**GLYMA_02G160500, HMA domain-containing protein, Glycine max [I1JFN3]**

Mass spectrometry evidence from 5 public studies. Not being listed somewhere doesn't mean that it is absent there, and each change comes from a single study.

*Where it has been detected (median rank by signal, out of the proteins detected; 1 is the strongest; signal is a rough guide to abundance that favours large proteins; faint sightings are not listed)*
• leaf — rank 690 of 7200 (1 study)
• tempeh (microbial community with Glycine max) — rank 710 of 1100 (1 study)
• radicle — rank 1400 of 3100 (1 study)
• root — rank 2300 of 5500 (1 study)

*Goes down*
• low phosphate vs high phosphate [first trifoliate leaves of soybean (Williams 82) seedlings grown hydroponically]: 1.8-fold (n=3)